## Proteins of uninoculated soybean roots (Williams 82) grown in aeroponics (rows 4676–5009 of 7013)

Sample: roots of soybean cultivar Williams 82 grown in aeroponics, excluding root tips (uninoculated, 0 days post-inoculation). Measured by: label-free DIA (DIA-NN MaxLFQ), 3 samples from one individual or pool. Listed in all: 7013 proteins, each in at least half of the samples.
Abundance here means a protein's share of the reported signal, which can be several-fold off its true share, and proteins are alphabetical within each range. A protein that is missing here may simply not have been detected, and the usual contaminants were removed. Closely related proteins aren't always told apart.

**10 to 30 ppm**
  A0A0R0E502 – AMP-dependent synthetase/ligase domain-containing protein
  A0A0R0E6U1 – Protein kinase domain-containing protein
  A0A0R0EH04 – Uncharacterized protein
  A0A0R0EMD9 – Myb-like domain-containing protein
  A0A0R0ENJ6 – RRM domain-containing protein
  A0A0R0ENR6 – G3BP-like protein
  A0A0R0EQ48 – Ubiquitin carboxyl-terminal hydrolase
  A0A0R0EU03 – FAD-binding domain-containing protein
  A0A0R0EXM7 – DEK-C domain-containing protein
  A0A0R0FEX4 – Uncharacterized protein
  A0A0R0FLQ3 – Hydroxymethylglutaryl-CoA synthase
  A0A0R0FST1 – C3H1-type domain-containing protein
  A0A0R0FXL8 – Peroxin-7
  A0A0R0FYJ7 – Fungal lipase-like domain-containing protein
  A0A0R0G016 – Transcription initiation factor IIF subunit alpha
  A0A0R0GLV9 – SAC domain-containing protein
  A0A0R0GY69 – Protein FLX-like 3
  A0A0R0GZY8 – WEB family protein
  A0A0R0HJQ2 – Protein transport protein sec16
  A0A0R0HZD4 – AB hydrolase-1 domain-containing protein
  A0A0R0I2Q8 – Arf-GAP domain-containing protein
  A0A0R0IPA6 – non-specific serine/threonine protein kinase
  A0A0R0IXT8 – glutamate dehydrogenase (NADP(+))
  A0A0R0J9W1 – SH3 domain-containing protein
  A0A0R0JLU7 – Ubiquitin carboxyl-terminal hydrolase
  A0A0R0K1H2 – Importin N-terminal domain-containing protein
  A0A0R0KGQ4 – MLO-like protein
  A0A0R0KPJ4 – CYRIA/CYRIB Rac1 binding domain-containing protein
  A0A0R0KTP5 – Uncharacterized protein
  A0A0R0L4I6 – Rhamnogalacturonan endolyase
  A0A0R0LDY1 – ELYS-like domain-containing protein
  A0A0R0LF09 – Phosphoglycerate mutase family protein
  A0A0R4J5Z2 – RNA helicase
  A1YUN0 – Hypoxanthine phosphoribosyltransferase
  C6T288 – Signal recognition particle 9 kDa protein
  C6T2T9 – Endoplasmic reticulum transmembrane protein
  C6T337 – PRA1 family protein
  C6T483 – Thioesterase domain-containing protein
  C6T9Y0 – ACT domain-containing protein
  C6TB30 – NFACT RNA-binding domain-containing protein
  C6TKD7 – MYND-type domain-containing protein
  Cor2 – Cold-regulated protein [B8XJZ3]
  CYP51 – Peptidyl-prolyl cis-trans isomerase [C6T7D2]
  CYP97B2 – Cytochrome P450 97B2, chloroplastic [O48921]
  F9W2W3 – 1,4-alpha-glucan branching enzyme
  GLYMA_01G206200 – Ubiquitin carboxyl-terminal hydrolase [K7K4Y1]
  GLYMA_02G112200 – Isopentenyl phosphate kinase [A0A368ULV3]
  GLYMA_02G165000 – Pyruvate kinase C-terminal domain-containing protein [K7K8T8]
  GLYMA_02G289400 – Lipocalin/cytosolic fatty-acid binding domain-containing protein [I1JJ73]
  GLYMA_03G044000 – Disease resistance RPP13-like protein 1 [A0A0R0KLK3]
  GLYMA_03G055900 – AMP deaminase [I1JLC7]
  GLYMA_03G110500 – glycine--tRNA ligase [A0A368UIE1]
  GLYMA_03G210300 – OTU domain-containing protein [I1JQI2]
  GLYMA_04G192300 – 1,3-beta-glucan synthase [A0A368UI93]
  GLYMA_04G226400 – Band 7 domain-containing protein [I1JYF7]
  GLYMA_05G219800 – Trehalase [I1K665]
  GLYMA_06G040400 – BZIP domain-containing protein [K7KT00]
  GLYMA_06G186100 – Alpha-N-acetylglucosaminidase C-terminal domain-containing protein [A0A0R0JQH9]
  GLYMA_07G018600 – Isochorismatase-like domain-containing protein [I1KGM0]
  GLYMA_07G088900 – DUF538 family protein [I1KIT8]
  GLYMA_07G221200 – Secondary thiamine-phosphate synthase enzyme [I1KM82]
  GLYMA_08G008000 – Signal recognition particle subunit SRP68 [A0A0R0IL26]
  GLYMA_08G060800 – Receptor-like serine/threonine-protein kinase [A0A368UHR2]
  GLYMA_09G002500 – Peroxidase [I1KZR7]
  GLYMA_09G021200 – CAP-Gly domain-containing protein [A0A368UKI2]
  GLYMA_09G253900 – Uncharacterized protein [I1L6E5]
  GLYMA_10G169600 – F-box domain-containing protein [A0A0R0I1Y1]
  GLYMA_10G191400 – RRM domain-containing protein [I1LCG0]
  GLYMA_11G098800 – peptidyl-tRNA hydrolase [A0A0R0HL34]
  GLYMA_12G013000 – Conserved oligomeric Golgi complex subunit 7 [I1LP19]
  GLYMA_13G123700 – Structural maintenance of chromosomes protein [I1LYK3]
  GLYMA_13G155700 – Calcineurin-like phosphoesterase domain-containing protein [I1LZM0]
  GLYMA_13G269000 – Uncharacterized protein [I1M2Z5]
  GLYMA_13G305900 – Gnk2-homologous domain-containing protein [K7M2U5]
  GLYMA_13G336100 – Outer envelope pore protein 16, chloroplastic [I1M4W7]
  GLYMA_13G337600 – Uncharacterized protein [A0A0R0G6U9]
  GLYMA_14G102600 – 3-hydroxyisobutyryl-CoA hydrolase [I1M992]
  GLYMA_15G010900 – Uncharacterized protein [I1MCI6]
  GLYMA_15G083300 – TOG domain-containing protein [A0A368UH41]
  GLYMA_15G128400 – Glycolipid transfer protein domain-containing protein [A0A0R4J580]
  GLYMA_15G227300 – Transcription factor CBF/NF-Y/archaeal histone domain-containing protein [I1MIK6]
  GLYMA_17G124500 – Tr-type G domain-containing protein [A0A0R0FCD2]
  GLYMA_18G015500 – LanC-like protein GCL1 [A0A0R0EUH6]
  GLYMA_18G077600 – DEK-C domain-containing protein [A0A368UHS2]
  GLYMA_18G213900 – Elongation factor P [I1N388]
  GLYMA_19G122900 – RRM domain-containing protein [K7MY09]
  GLYMA_19G169500 – Uncharacterized protein [I1N9W2]
  GLYMA_20G054600 – ubiquitinyl hydrolase 1 [A0A0R0EGZ2]
  GLYMA_20G110100 – Germin-like protein [A0A0R0EA46]
  GLYMA_20G209900 – Photolyase/cryptochrome alpha/beta domain-containing protein [I1NI99]
  GLYMA_U032500 – Uricase [A0A0R4J455]
  GRP – Glycine-rich RNA-binding protein [Q9SWA8]
  GS-2 – Glutamine synthetase [I1M170]
  GSK-3 – non-specific serine/threonine protein kinase [I1LB09]
  HDT1 – Histone deacetylase HDT1 [Q8LJS2]
  I1JAE5 – Dynamin-related protein 5A
  I1JDD7 – Cellulose synthase
  I1JDF1 – General transcription and DNA repair factor IIH helicase subunit XPD
  I1JK01 – mannan endo-1,4-beta-mannosidase
  I1JNQ1 – Protein kinase domain-containing protein
  I1JP07 – K Homology domain-containing protein
  I1JPP8 – histidine--tRNA ligase
  I1K1J3 – Sirohydrochlorin ferrochelatase
  I1K802 – THO complex subunit 5B
  I1KCY1 – t-SNARE coiled-coil homology domain-containing protein
  I1KHW2 – ATP-dependent RNA helicase
  I1KML2 – Molybdenum cofactor synthesis protein 2B
  I1KNR7 – Spindle assembly checkpoint component MAD1
  I1KUI9 – CSN8/PSMD8/EIF3K domain-containing protein
  I1L0C5 – Protein ROOT HAIR DEFECTIVE 3 homolog
  I1L1J3 – Nucleosome assembly protein
  I1LGY0 – Haloacid dehalogenase-like hydrolase domain-containing protein Sgpp
  I1LPA7 – NAD kinase 1
  I1LVX2 – Cytochrome c oxidase subunit
  I1LWH3 – procollagen-proline 4-dioxygenase
  I1LWN6 – Plus3 domain-containing protein
  I1LWY9 – Uncharacterized protein
  I1LZZ5 – Ribosome biogenesis regulatory protein
  I1M1F2 – alpha-1,2-Mannosidase
  I1M1R3 – Target of rapamycin complex subunit LST8
  I1M4P0 – V-type proton ATPase subunit a
  I1MD11 – Survival protein SurE-like phosphatase/nucleotidase domain-containing protein
  I1MLE5 – CID domain-containing protein
  I1MLQ4 – Cystinosin homolog
  I1N0W2 – NAD(P)-binding domain-containing protein
  I1N798 – DM2 domain-containing protein
  I1NCU3 – HTH La-type RNA-binding domain-containing protein
  I1NIF0 – DUF7046 domain-containing protein
  K7KFL0 – Carbohydrate kinase PfkB domain-containing protein
  K7KQU4 – Uncharacterized protein
  K7LMT6 – Agenet domain-containing protein
  K7MB15 – GBF-interacting protein 1 N-terminal domain-containing protein
  LOC100305554 – ADP-ribosylation factor [C6SVM0]
  LOC100305597 – G10 protein [C6SVT6]
  LOC100306515 – Ribosomal protein/NADH dehydrogenase domain-containing protein [C6SZP7]
  LOC100306581 – STEEP1 domain-containing protein [I1NJE4]
  LOC100306603 – UMP-CMP kinase [K7L122]
  LOC100499701 – Thioredoxin domain-containing protein [C6SVM5]
  LOC100499877 – Single-stranded DNA binding protein Ssb-like OB fold domain-containing protein [C6SXP0]
  LOC100500194 – Uncharacterized protein [C6T0X5]
  LOC100527411 – Uncharacterized protein [C6T491]
  LOC100527653 – 7,8-dihydroneopterin aldolase [C6T502]
  LOC100527785 – FeS cluster biogenesis domain-containing protein [C6T5E6]
  LOC100775641 – NAD(P)-binding domain-containing protein [I1LVA7]
  LOC100776155 – Uncharacterized protein [K7KG89]
  LOC100776216 – Fe2OG dioxygenase domain-containing protein [I1KAR7]
  LOC100776353 – Uncharacterized protein [C6TM83]
  LOC100776763 – Clathrin heavy chain [I1MBD1]
  LOC100777342 – Galactose-1-phosphate uridyl transferase N-terminal domain-containing protein [I1MNU2]
  LOC100777464 – DUF1421 domain-containing protein [K7KNN9]
  LOC100777472 – Uncharacterized protein [I1M099]
  LOC100777576 – RING-type E3 ubiquitin transferase [I1LLG6]
  LOC100777579 – ACB domain-containing protein [I1NBY7]
  LOC100777600 – AIG1-type G domain-containing protein [K7KQN4]
  LOC100777958 – Flavin-containing monooxygenase [C6TES3]
  LOC100778421 – Saposin B-type domain-containing protein [I1J4C8]
  LOC100778897 – PLD phosphodiesterase domain-containing protein [K7KTD6]
  LOC100778951 – TCP domain-containing protein [I1MLF5]
  LOC100779145 – phenylalanine--tRNA ligase [I1JDN2]
  LOC100779791 – T-complex protein 1 subunit eta [I1M7B9]
  LOC100779979 – Endoplasmic reticulum transmembrane protein [I1KJ86]
  LOC100780202 – AP-4 complex subunit epsilon [I1L5C0]
  LOC100780958 – t-SNARE coiled-coil homology domain-containing protein [C6TKX1]
  LOC100781002 – Arf-GAP domain-containing protein [I1K5T7]
  LOC100781147 – Uncharacterized protein [I1N6V6]
  LOC100781471 – Peptidase metallopeptidase domain-containing protein [K7K640]
  LOC100782205 – Thioredoxin domain-containing protein [I1JEL7]
  LOC100782483 – RING-Gid-type domain-containing protein [I1ME36]
  LOC100782739 – peptide-methionine (S)-S-oxide reductase [I1JCI6]
  LOC100782766 – Fe2OG dioxygenase domain-containing protein [I1JK87]
  LOC100782864 – Lipoyl-binding domain-containing protein [I1MCI0]
  LOC100783163 – Polyadenylate-binding protein [I1NH63]
  LOC100784078 – Protein kinase domain-containing protein [K7LY31]
  LOC100784230 – UBX domain-containing protein [I1NIG8]
  LOC100784259 – Protein kinase domain-containing protein [I1KD85]
  LOC100784558 – non-specific serine/threonine protein kinase [I1LIE6]
  LOC100784560 – Tim44-like domain-containing protein [I1JVJ8]
  LOC100784692 – COP1-interacting protein 7 [K7LK56]
  LOC100784693 – Uncharacterized protein [K7K653]
  LOC100784706 – SAM domain-containing protein [I1JLJ2]
  LOC100784843 – Endonuclease/exonuclease/phosphatase domain-containing protein [A0A0R0F973]
  LOC100785055 – H15 domain-containing protein [I1LBM9]
  LOC100785408 – Bacterial surface antigen (D15) domain-containing protein [A0A0R0F381]
  LOC100785666 – Peptidase M20 dimerisation domain-containing protein [I1KAC2]
  LOC100786016 – La protein 1 [I1K995]
  LOC100786093 – Ran guanine nucleotide release factor [C6THV2]
  LOC100786204 – Methyltransferase type 11 domain-containing protein [I1MC57]
  LOC100786239 – DML1/Misato tubulin domain-containing protein [I1J946]
  LOC100786274 – O-fucosyltransferase family protein [I1JH95]
  LOC100786738 – BZIP domain-containing protein [K7M987]
  LOC100786800 – FAD-binding PCMH-type domain-containing protein [I1L0H6]
  LOC100787264 – TRAPP II complex TRAPPC10 C-terminal domain-containing protein [K7M2D8]
  LOC100787714 – Pre-mRNA-splicing factor SYF2 [I1LF43]
  LOC100787805 – H(+)-exporting diphosphatase [I1KG22]
  LOC100788161 – HECT-type E3 ubiquitin transferase [K7M7U0]
  LOC100788503 – ABC transporter domain-containing protein [A0A0R0GMF6]
  LOC100788565 – RanBD1 domain-containing protein [I1JA30]
  LOC100788622 – Insulin-degrading enzyme-like 1, peroxisomal [K7MYC4]
  LOC100789785 – Protein kinase domain-containing protein [I1KXR4]
  LOC100790019 – 3-oxoacyl-[acyl-carrier-protein] synthase [I1L8I1]
  LOC100790069 – Electron transfer flavoprotein subunit beta [I1NI24]
  LOC100790087 – Calmodulin-binding protein [I1LVT0]
  LOC100790294 – DUF7906 domain-containing protein [K7L3J1]
  LOC100790416 – Uncharacterized protein [I1LR42]
  LOC100790745 – Calcium-dependent protein kinase [I1N919]
  LOC100790998 – Thaumatin-like protein [K7L6B3]
  LOC100791015 – phosphoenolpyruvate carboxykinase (ATP) [I1J4W3]
  LOC100791610 – Histone acetyltransferase GCN5 [I1N9L6]
  LOC100791948 – Uncharacterized protein [I1LCQ6]
  LOC100792095 – Uncharacterized protein [I1KZW3]
  LOC100792493 – ATP phosphoribosyltransferase [I1NA38]
  LOC100793757 – Glucose-1-phosphate adenylyltransferase [K7KHT8]
  LOC100794026 – Uncharacterized protein [K7MMK0]
  LOC100794097 – RRM domain-containing protein [A0A0R4J4T4]
  LOC100794532 – Fe2OG dioxygenase domain-containing protein [I1J4J4]
  LOC100794671 – EF-hand domain-containing protein [A0A0R0FXE6]
  LOC100794685 – Annexin [A0A0R0IHL7]
  LOC100795007 – 4-alpha-glucanotransferase [I1KBB6]
  LOC100795053 – Protein transport protein sec16 [I1J9V8]
  LOC100795530 – Bromo domain-containing protein [K7M2K1]
  LOC100795986 – Acyl-[acyl-carrier-protein] hydrolase [I1N272]
  LOC100796104 – Methyltransferase [I1KXT4]
  LOC100796573 – CBS domain-containing protein [I1K529]
  LOC100796785 – CBM20 domain-containing protein [K7M821]
  LOC100797030 – Nucleoporin Nup54 alpha-helical domain-containing protein [I1MYG9]
  LOC100797487 – J domain-containing protein [I1KEY3]
  LOC100797539 – Uncharacterized protein [I1J8D4]
  LOC100798399 – Amine oxidase [I1MJR2]
  LOC100798459 – Triosephosphate isomerase, chloroplastic [C6TK33]
  LOC100798651 – non-specific serine/threonine protein kinase [I1N0P1]
  LOC100798676 – NADPH--cytochrome P450 reductase [A0A0R4J338]
  LOC100799158 – Uncharacterized protein [I1LBA3]
  LOC100799260 – Protein kinase domain-containing protein [I1KIC2]
  LOC100799568 – Cyclic phosphodiesterase [I1K441]
  LOC100799748 – EF-hand domain-containing protein [I1NIM7]
  LOC100799814 – L-gulonolactone oxidase [I1MKD9]
  LOC100799969 – RING-type E3 ubiquitin transferase [I1KHS7]
  LOC100800463 – Ribosomal protein L35A [C6TBI4]
  LOC100800672 – Stomatal closure-related actin-binding protein PH domain-containing protein [I1M771]
  LOC100800725 – Uncharacterized protein [I1MRL3]
  LOC100800771 – CTLH domain-containing protein [I1JR78]
  LOC100801352 – Cell division cycle 5-like protein [I1NIN5]
  LOC100802086 – Nudix hydrolase domain-containing protein [I1M039]
  LOC100802881 – Pectinesterase [K7K5X8]
  LOC100803447 – Secoisolariciresinol dehydrogenase-like [I1NAR8]
  LOC100803587 – Peptidase M28 domain-containing protein [K7LKM1]
  LOC100804062 – NEDD8 ultimate buster 1 [I1MHX4]
  LOC100804069 – Pentacotripeptide-repeat region of PRORP domain-containing protein [I1KQS1]
  LOC100804203 – CHD3-type chromatin-remodeling factor PICKLE [I1K8P5]
  LOC100804303 – Uncharacterized protein [I1L918]
  LOC100804305 – Actin-related protein 5 [K7KAM0]
  LOC100804846 – Ubiquitin-like domain-containing protein [I1JL94]
  LOC100804873 – Bacterial surface antigen (D15) domain-containing protein [K7LRS0]
  LOC100805030 – Serine/threonine-protein phosphatase [I1JR93]
  LOC100805171 – Peroxidase [I1JEX2]
  LOC100805255 – T-complex protein 1 subunit alpha [I1K467]
  LOC100805344 – Sucrose synthase [I1L3X9]
  LOC100805496 – C2 domain-containing protein [I1KQ60]
  LOC100806389 – Uncharacterized protein [I1KZI4]
  LOC100806647 – Alpha-mannosidase [I1N5Z3]
  LOC100806656 – AAA+ ATPase domain-containing protein [I1LQN8]
  LOC100807155 – RRM domain-containing protein [I1N4J8]
  LOC100807192 – Allene oxide synthase [I1JTE7]
  LOC100807221 – Peptidase A1 domain-containing protein [I1M138]
  LOC100807528 – diaminopimelate epimerase [C6T990]
  LOC100807583 – alpha-L-fucosidase [K7M352]
  LOC100807619 – HTH La-type RNA-binding domain-containing protein [C6TAG6]
  LOC100807657 – Hyaluronan/mRNA-binding protein domain-containing protein [C6TH20]
  LOC100808226 – WEB family protein [I1LJ28]
  LOC100808324 – Phosphotransferase [I1KPW6]
  LOC100808597 – Serine/threonine-protein phosphatase [I1JRT4]
  LOC100808859 – SAM-dependent MTase RsmB/NOP-type domain-containing protein [I1KSZ0]
  LOC100808986 – Uncharacterized protein [I1K395]
  LOC100809198 – ENTH domain-containing protein [I1M8Y5]
  LOC100809372 – GBF-interacting protein 1 N-terminal domain-containing protein [I1MB74]
  LOC100809906 – C3H1-type domain-containing protein [K7KVL2]
  LOC100810202 – Protein SCAI [K7KE29]
  LOC100810550 – SCD domain-containing protein [I1JQF2]
  LOC100810926 – Serine hydroxymethyltransferase [A0A0R4J4J6]
  LOC100811755 – Glutamine cyclotransferase [I1L317]
  LOC100811968 – Translin [I1NAA0]
  LOC100812348 – Proteasome assembly chaperone 2 [I1LJJ5]
  LOC100812369 – Xaa-Pro dipeptidyl-peptidase-like domain-containing protein [I1NJC6]
  LOC100812574 – CW7 [I1K889]
  LOC100812681 – acylaminoacyl-peptidase [I1L7C0]
  LOC100812902 – Protein WEAK CHLOROPLAST MOVEMENT UNDER BLUE LIGHT 1 [K7KHY4]
  LOC100813138 – protein-serine/threonine phosphatase [K7M7D2]
  LOC100813179 – Aminopeptidase [I1ML93]
  LOC100813266 – Actin-related protein 7 [C6TF22]
  LOC100813542 – Uncharacterized protein [I1MRJ8]
  LOC100813856 – SAM-dependent MTase RsmB/NOP-type domain-containing protein [K7M4N7]
  LOC100813866 – SUN domain-containing protein [I1MII0]
  LOC100814127 – RNA helicase [I1JRB6]
  LOC100814445 – RING-type domain-containing protein [K7LFI6]
  LOC100814831 – Dolichyl-diphosphooligosaccharide--protein glycosyltransferase subunit 2 [I1L8E9]
  LOC100814855 – Pescadillo homolog [I1NBW7]
  LOC100814949 – Trafficking protein particle complex subunit 11 domain-containing protein [K7MGN4]
  LOC100814952 – alpha,alpha-trehalose-phosphate synthase (UDP-forming) [I1KXI0]
  LOC100815221 – AP-3 complex subunit delta [I1K5M5]
  LOC100815483 – GPN-loop GTPase 3 [I1KXI3]
  LOC100815650 – Ribosomal protein L1 [I1KU61]
  LOC100815745 – Damage-control phosphatase ARMT1-like metal-binding domain-containing protein [K7N4U9]
  LOC100816446 – Serine/threonine-protein kinase TOR [A0A0R0HJJ7]
  LOC100816670 – ACB domain-containing protein [I1KAV2]
  LOC100816693 – Kinesin motor domain-containing protein [K7M9J6]
  LOC100816707 – Protein kinase domain-containing protein [I1KU69]
  LOC100816933 – Mur ligase central domain-containing protein [I1L974]
  LOC100817182 – Transcription factor [I1NIU1]
  LOC100817537 – Subtilisin-like protease [I1LPR5]
  LOC100817782 – J domain-containing protein [I1J9W4]
  LOC100818007 – Pectate lyase superfamily protein domain-containing protein [I1L7S8]
  LOC100818231 – Pentacotripeptide-repeat region of PRORP domain-containing protein [K7LW25]
  LOC100818358 – J domain-containing protein [I1N2X9]
  LOC100818728 – chitinase [I1LDJ0]
  LOC100819032 – Nucleotide-diphospho-sugar transferase domain-containing protein [I1MMR8]
  LOC100819202 – CCR4-NOT transcription complex subunit 3 [I1MNT5]
  LOC100819307 – EF-hand domain-containing protein [K7LW29]
  LOC100819379 – GDSL esterase/lipase 5 [I1MK58]
  LOC100819402 – poly(A)-specific ribonuclease [I1L2J3]
  LOC100819526 – PCI domain-containing protein [I1MC13]
  LOC100819690 – CHCH domain-containing protein [C6SXN1]
  LOC100819846 – PPM-type phosphatase domain-containing protein [I1LS61]
  LOC100820166 – Dynamin-related protein 1E [I1JMI7]
  LOC100820543 – Translocon-associated protein subunit alpha [C6T7K0]
  LOC102666284 – Ribokinase [I1M2U6]
  LOC102668257 – PWWP domain-containing protein [K7MWZ2]
  LOC102670397 – Uncharacterized protein [I1NCP4]
  LOC732616 – calcium/calmodulin-dependent protein kinase [I1MIH4]
  MGD A – Probable monogalactosyldiacylglycerol synthase, chloroplastic [Q9FZL4]
  RBCS – Ribulose bisphosphate carboxylase small subunit, chloroplastic [I1LVQ6]
  SEOe – Sieve element occlusion e [E2FKH5]
  SUB1 – Subtilisin-like protease [Q6WNU4]
  WBb225L1.8 – V-type proton ATPase subunit a [I1LPZ3]
  WBb98N11.19 – WBb98N11.19 protein [I1JIM1]